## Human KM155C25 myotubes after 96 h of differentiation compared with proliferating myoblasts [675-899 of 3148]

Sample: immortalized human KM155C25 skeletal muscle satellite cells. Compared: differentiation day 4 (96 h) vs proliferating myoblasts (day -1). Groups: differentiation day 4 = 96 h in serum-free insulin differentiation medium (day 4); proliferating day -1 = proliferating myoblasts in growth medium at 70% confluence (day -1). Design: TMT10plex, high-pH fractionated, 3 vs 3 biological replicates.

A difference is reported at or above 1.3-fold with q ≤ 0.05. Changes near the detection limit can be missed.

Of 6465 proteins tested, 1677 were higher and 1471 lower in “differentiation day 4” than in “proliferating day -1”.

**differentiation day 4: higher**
Collagen alpha-1(I) chain (COL1A1): 2-fold; TBC1 domain family member 1 (TBC1D1): 2-fold; NADH dehydrogenase [ubiquinone] 1 beta subcomplex subunit 11, mitochondrial (NDUFB11): 2-fold; Acetyl-coenzyme A synthetase, cytoplasmic (ACSS2): 2-fold; SH3 and PX domain-containing protein 2A (SH3PXD2A): 2-fold; Methyl-CpG-binding protein 2 (MECP2): 2-fold; Extended synaptotagmin-1 (ESYT1): 2-fold; Disco-interacting protein 2 homolog C (DIP2C): 2-fold; Nck-associated protein 5-like (NCKAP5L): 2-fold; NADPH--cytochrome P450 reductase (POR): 2-fold; PRA1 family protein 3 (ARL6IP5): 2-fold; Probable bifunctional dTTP/UTP pyrophosphatase/methyltransferase protein (ASMTL): 2-fold; Lysosomal alpha-glucosidase (GAA): 2-fold; E3 ubiquitin-protein ligase synoviolin (SYVN1): 2-fold; NADP-dependent malic enzyme (ME1): 2-fold; Coiled-coil domain-containing protein 186 (CCDC186): 2-fold; COMM domain-containing protein 10 (COMMD10): 2-fold; ADP-ribose pyrophosphatase, mitochondrial (NUDT9): 2-fold; Delta-1-pyrroline-5-carboxylate dehydrogenase, mitochondrial (ALDH4A1): 2-fold; Alpha-aminoadipic semialdehyde synthase, mitochondrial (AASS): 2-fold.
Protein FAM162A (FAM162A): 2-fold; Lysosomal phospholipase A and acyltransferase (PLA2G15): 2-fold; E3 ubiquitin-protein ligase DZIP3 (DZIP3): 2-fold; Ethanolamine-phosphate cytidylyltransferase (PCYT2): 2-fold; Legumain (LGMN): 2-fold; Receptor tyrosine-protein kinase erbB-2 (ERBB2): 2-fold; Astrotactin-2 (ASTN2): 2-fold; Low-density lipoprotein receptor (LDLR): 2-fold; Glycogen phosphorylase, liver form (PYGL): 2-fold; Four and a half LIM domains protein 1 (FHL1): 2-fold; Probable aminopeptidase NPEPL1 (NPEPL1): 2-fold; Valine--tRNA ligase, mitochondrial (VARS2): 2-fold; DnaJ homolog subfamily B member 5 (DNAJB5): 2-fold; FH1/FH2 domain-containing protein 3 (FHOD3): 1.9-fold; A-kinase anchor protein 1, mitochondrial (AKAP1): 1.9-fold; Cold-inducible RNA-binding protein (CIRBP): 1.9-fold; Lysophospholipid acyltransferase 5 (LPCAT3): 1.9-fold; Apoptosis-inducing factor 1, mitochondrial (AIFM1): 1.9-fold; Dual specificity tyrosine-phosphorylation-regulated kinase 1A (DYRK1A): 1.9-fold; Cyclin-dependent kinase 4 inhibitor C (CDKN2C): 1.9-fold.
E3 ubiquitin-protein ligase TRIM9 (TRIM9): 1.9-fold; Sorting nexin-21 (SNX21): 1.9-fold; Laminin subunit beta-2 (LAMB2): 1.9-fold; Heat shock 70 kDa protein 4L (HSPA4L): 1.9-fold; Aconitate hydratase, mitochondrial (ACO2): 1.9-fold; NADH-ubiquinone oxidoreductase chain 2 (MT-ND2): 1.9-fold; Microtubule-actin cross-linking factor 1, isoforms 1/2/3/4/5 (MACF1): 1.9-fold; Cofilin-2 (CFL2): 1.9-fold; Cullin-7 (CUL7): 1.9-fold; Beta-sarcoglycan (SGCB): 1.9-fold; Cadherin-13 (CDH13): 1.9-fold; Nexilin (NEXN): 1.9-fold; Sodium/hydrogen exchanger 9 (SLC9A9): 1.9-fold; Voltage-dependent calcium channel subunit alpha-2/delta-1 (CACNA2D1): 1.9-fold; Zinc finger and BTB domain-containing protein 20 (ZBTB20): 1.9-fold; Disabled homolog 2-interacting protein (DAB2IP): 1.9-fold; Very-long-chain 3-oxoacyl-CoA reductase (HSD17B12): 1.9-fold; NADPH-dependent 3-demethoxyubiquinone 3-hydroxylase, mitochondrial (COQ7): 1.9-fold; Transmembrane and coiled-coil domain protein 3 (TMCC3): 1.9-fold; Metaxin-3 (MTX3): 1.9-fold.
RNA polymerase II elongation factor ELL (ELL): 1.9-fold; Calnexin (CANX): 1.9-fold; Sterol regulatory element-binding protein 1 (SREBF1): 1.9-fold; Protocadherin-7 (PCDH7): 1.9-fold; Acyl-CoA-binding protein (DBI): 1.9-fold; Tensin-1 (TNS1): 1.9-fold; Protein MTSS 2 (MTSS2): 1.9-fold; Bis(5'-adenosyl)-triphosphatase ENPP4 (ENPP4): 1.9-fold; Acyl-coenzyme A thioesterase 2, mitochondrial (ACOT2): 1.9-fold; DnaJ homolog subfamily B member 6 (DNAJB6): 1.9-fold; Glyoxylate reductase/hydroxypyruvate reductase (GRHPR): 1.9-fold; DNA polymerase subunit gamma-1 (POLG): 1.9-fold; Dysferlin (DYSF): 1.9-fold; Mitochondrial transcription rescue factor 1 (MTRES1): 1.9-fold; Band 4.1-like protein 1 (EPB41L1): 1.9-fold; Prostaglandin F2 receptor negative regulator (PTGFRN): 1.9-fold; Sodium bicarbonate cotransporter 3 (SLC4A7): 1.9-fold; Long-chain-fatty-acid--CoA ligase 1 (ACSL1): 1.9-fold; Phosphoenolpyruvate carboxykinase [GTP], mitochondrial (PCK2): 1.9-fold; HLA class I histocompatibility antigen, B alpha chain (HLA-B): 1.9-fold.
Phytanoyl-CoA dioxygenase, peroxisomal (PHYH): 1.9-fold; Ribosome maturation protein SBDS (SBDS): 1.9-fold; Hypoxia up-regulated protein 1 (HYOU1): 1.9-fold; Carbamoyl-phosphate synthase [ammonia], mitochondrial (CPS1): 1.9-fold; Cytosolic phospholipase A2 gamma (PLA2G4C): 1.9-fold; 14 kDa phosphohistidine phosphatase (PHPT1): 1.9-fold; Golgi-associated kinase 1B (GASK1B): 1.9-fold; E3 ubiquitin-protein ligase Praja-2 (PJA2): 1.9-fold; Epimerase family protein SDR39U1 (SDR39U1): 1.9-fold; Transmembrane emp24 domain-containing protein 1 (TMED1): 1.9-fold; N-myc-interactor (NMI): 1.9-fold; Ankyrin repeat and BTB/POZ domain-containing protein 2 (ABTB2): 1.9-fold; Delta(3,5)-Delta(2,4)-dienoyl-CoA isomerase, mitochondrial (ECH1): 1.9-fold; F-actin-uncapping protein LRRC16A (CARMIL1): 1.9-fold; Alpha-protein kinase 2 (ALPK2): 1.9-fold; Tetraspanin-9 (TSPAN9): 1.9-fold; Matrin-3 (MATR3): 1.9-fold; Protein FAM210B, mitochondrial (FAM210B): 1.9-fold; 2'-5'-oligoadenylate synthase 3 (OAS3): 1.9-fold; Pterin-4-alpha-carbinolamine dehydratase 2 (PCBD2): 1.9-fold.
Propionyl-CoA carboxylase beta chain, mitochondrial (PCCB): 1.9-fold; Junctional sarcoplasmic reticulum protein 1 (JSRP1): 1.9-fold; GTP:AMP phosphotransferase AK3, mitochondrial (AK3): 1.9-fold; Serine/threonine-protein kinase RIO3 (RIOK3): 1.9-fold; Galectin-3-binding protein (LGALS3BP): 1.8-fold; Diablo IAP-binding mitochondrial protein (DIABLO): 1.8-fold; Vimentin-type intermediate filament-associated coiled-coil protein (VMAC): 1.8-fold; Peptidyl-prolyl cis-trans isomerase C (PPIC): 1.8-fold; Junction-mediating and -regulatory protein (JMY): 1.8-fold; Adenylate kinase 2, mitochondrial (AK2): 1.8-fold; NADH dehydrogenase [ubiquinone] flavoprotein 3, mitochondrial (NDUFV3): 1.8-fold; NADH-ubiquinone oxidoreductase chain 5 (MT-ND5): 1.8-fold; NLR family member X1 (NLRX1): 1.8-fold.

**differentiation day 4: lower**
Vang-like protein 1 (VANGL1): 1.9-fold; Cyclin-dependent kinase 2 (CDK2): 1.9-fold; Small ribosomal subunit protein RACK1 (RACK1): 1.9-fold; Chromobox protein homolog 5 (CBX5): 1.9-fold; SH3 domain-binding protein 4 (SH3BP4): 1.9-fold; Heat shock cognate 71 kDa protein (HSPA8): 1.9-fold; Mitochondrial genome maintenance exonuclease 1 (MGME1): 1.9-fold; Bromodomain adjacent to zinc finger domain protein 1A (BAZ1A): 1.9-fold; Kinetochore-associated protein DSN1 homolog (DSN1): 1.9-fold; Dedicator of cytokinesis protein 10 (DOCK10): 1.9-fold; DNA topoisomerase 2-binding protein 1 (TOPBP1): 1.9-fold; Ezrin (EZR): 1.9-fold; Ras-related protein Rab-1B (RAB1B): 1.9-fold; B-cell lymphoma/leukemia 10 (BCL10): 1.9-fold; Erlin-1 (ERLIN1): 1.9-fold; Refilin-A (RFLNA): 1.9-fold; Moesin (MSN): 1.9-fold; Actin-related protein 2/3 complex subunit 1B (ARPC1B): 1.9-fold; Coiled-coil domain-containing protein 50 (CCDC50): 1.9-fold; Glucose-6-phosphate 1-dehydrogenase (G6PD): 1.9-fold; Serine/threonine-protein kinase VRK2 (VRK2): 1.9-fold; Extracellular matrix protein 1 (ECM1): 1.9-fold; Ubiquitin-conjugating enzyme E2 E3 (UBE2E3): 1.9-fold; L-lactate dehydrogenase A chain (LDHA): 1.9-fold; Nuclear autoantigenic sperm protein (NASP): 1.9-fold; SRA stem-loop-interacting RNA-binding protein, mitochondrial (SLIRP): 1.9-fold; Syntaxin-binding protein 6 (STXBP6): 1.9-fold; UBX domain-containing protein 8 (UBXN8): 1.9-fold; Protein NDRG1 (NDRG1): 1.9-fold; Ankyrin repeat domain-containing protein 13A (ANKRD13A): 1.9-fold.
Myelin protein zero-like protein 1 (MPZL1): 1.9-fold; Tumor necrosis factor receptor superfamily member 12A (TNFRSF12A): 1.9-fold; Hepatocyte growth factor receptor (MET): 1.9-fold; HAUS augmin-like complex subunit 7 (HAUS7): 1.9-fold; Breast cancer anti-estrogen resistance protein 3 (BCAR3): 1.9-fold; Purine nucleoside phosphorylase (PNP): 1.9-fold; SRSF protein kinase 1 (SRPK1): 1.9-fold; Dual specificity protein phosphatase 23 (DUSP23): 1.9-fold; Annexin A1 (ANXA1): 1.9-fold; Neutral cholesterol ester hydrolase 1 (NCEH1): 1.9-fold; DnaJ homolog subfamily C member 17 (DNAJC17): 1.9-fold; Translocating chain-associated membrane protein 1 (TRAM1): 1.9-fold; Cofilin-1 (CFL1): 1.8-fold; Tyrosyl-DNA phosphodiesterase 1 (TDP1): 1.8-fold; Filamin-A (FLNA): 1.8-fold; Bifunctional phosphoribosylaminoimidazole carboxylase/phosphoribosylaminoimidazole succinocarboxamide synthetase (PAICS): 1.8-fold; DNA mismatch repair protein Msh2 (MSH2): 1.8-fold; DNA polymerase delta catalytic subunit (POLD1): 1.8-fold; Transmembrane and coiled-coil domain-containing protein 3 (TMCO3): 1.8-fold; Glucosidase 2 subunit beta (PRKCSH): 1.8-fold; Actin filament-associated protein 1 (AFAP1): 1.8-fold; Heterogeneous nuclear ribonucleoprotein A1 (HNRNPA1): 1.8-fold; Kinetochore-associated protein NSL1 homolog (NSL1): 1.8-fold; MAP kinase-activated protein kinase 3 (MAPKAPK3): 1.8-fold; Heterogeneous nuclear ribonucleoprotein D0 (HNRNPD): 1.8-fold; MARCKS-related protein (MARCKSL1): 1.8-fold; Eukaryotic translation initiation factor 1 (EIF1): 1.8-fold; Ras-related protein Rab-5C (RAB5C): 1.8-fold; Polyadenylate-binding protein 1 (PABPC1): 1.8-fold; Oxidized purine nucleoside triphosphate hydrolase (NUDT1): 1.8-fold.
Large ribosomal subunit protein eL29 (RPL29): 1.8-fold; RNA-binding motif, single-stranded-interacting protein 1 (RBMS1): 1.8-fold; ADAMTS-like protein 1 (ADAMTSL1): 1.8-fold; Bcl-2-like protein 1 (BCL2L1): 1.8-fold; Noggin (NOG): 1.8-fold; Large ribosomal subunit protein eL37 (RPL37): 1.8-fold; Calponin-2 (CNN2): 1.8-fold; Heterogeneous nuclear ribonucleoprotein A3 (HNRNPA3): 1.8-fold; Dipeptidyl peptidase 9 (DPP9): 1.8-fold; Deoxycytidine kinase (DCK): 1.8-fold; Condensin-2 complex subunit H2 (NCAPH2): 1.8-fold; Glyceraldehyde-3-phosphate dehydrogenase (GAPDH): 1.8-fold; Flap endonuclease 1 (FEN1): 1.8-fold; Epidermal growth factor receptor kinase substrate 8 (EPS8): 1.8-fold; Tyrosine-protein phosphatase non-receptor type 9 (PTPN9): 1.8-fold; Stanniocalcin-2 (STC2): 1.8-fold; Stomatin (STOM): 1.8-fold; Chromodomain-helicase-DNA-binding protein 9 (CHD9): 1.8-fold; DNA polymerase delta subunit 2 (POLD2): 1.8-fold; SWI/SNF-related matrix-associated actin-dependent regulator of chromatin subfamily D member 2 (SMARCD2): 1.8-fold; Ribonucleoprotein PTB-binding 1 (RAVER1): 1.8-fold; Small ribosomal subunit protein uS14 (RPS29): 1.8-fold; Phosphoglycerate mutase 1 (PGAM1): 1.8-fold; Trans-Golgi network integral membrane protein 2 (TGOLN2): 1.8-fold; Ectonucleotide pyrophosphatase/phosphodiesterase family member 1 (ENPP1): 1.8-fold; Transcription factor JunB (JUNB): 1.8-fold; Twinfilin-1 (TWF1): 1.8-fold; Adenylate kinase isoenzyme 5 (AK5): 1.8-fold; HAUS augmin-like complex subunit 1 (HAUS1): 1.8-fold; Tenascin (TNC): 1.8-fold.
Eukaryotic translation initiation factor 3 subunit B (EIF3B): 1.8-fold; FERM domain-containing protein 4A (FRMD4A): 1.8-fold; Protein kinase C delta type (PRKCD): 1.8-fold; Myosin regulatory light chain 12B (MYL12B): 1.8-fold; Nucleolin (NCL): 1.8-fold; Galectin-3 (LGALS3): 1.8-fold; Centrosomal protein POC5 (POC5): 1.8-fold; Serine/threonine-protein kinase 17B (STK17B): 1.8-fold; Follistatin-related protein 1 (FSTL1): 1.8-fold; Ectopic P granules protein 5 homolog (EPG5): 1.8-fold; Interleukin-1 receptor-associated kinase 4 (IRAK4): 1.8-fold; Mitochondrial fission regulator 1 (MTFR1): 1.8-fold; Reticulon-1 (RTN1): 1.8-fold; Splicing factor 3B subunit 4 (SF3B4): 1.8-fold; PDZ and LIM domain protein 5 (PDLIM5): 1.8-fold; GTPase NRas (NRAS): 1.8-fold; Translation initiation factor eIF2B subunit alpha (EIF2B1): 1.8-fold; Epidermal growth factor receptor (EGFR): 1.8-fold; Sperm-associated antigen 1 (SPAG1): 1.8-fold; RNA-binding protein 3 (RBM3): 1.8-fold; High mobility group protein B1 (HMGB1): 1.8-fold; Large ribosomal subunit protein eL24 (RPL24): 1.8-fold.